RSL24D1 – TRASH domain-containing protein in Gallus gallus

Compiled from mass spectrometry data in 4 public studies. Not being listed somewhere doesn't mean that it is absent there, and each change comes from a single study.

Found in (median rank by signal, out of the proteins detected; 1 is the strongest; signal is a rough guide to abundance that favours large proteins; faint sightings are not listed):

chondrogenic micromass culture [rank 2700 of 5900 (1 study)]
DT40 cells [rank 3000 of 5100 (2 studies, 2500 to 3500)]

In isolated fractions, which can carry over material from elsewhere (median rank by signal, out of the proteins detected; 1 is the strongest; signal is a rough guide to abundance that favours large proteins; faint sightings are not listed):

DT40 cells, chromatin [rank 1200 of 4200 (1 study)]

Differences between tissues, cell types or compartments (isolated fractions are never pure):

migrasomes (collagen) vs cell body, in Gallus gallus embryo cells: 4-fold lower (n=3)
migrasomes (trypsin) vs cell body, in Gallus gallus embryo cells: 3.8-fold lower (n=2)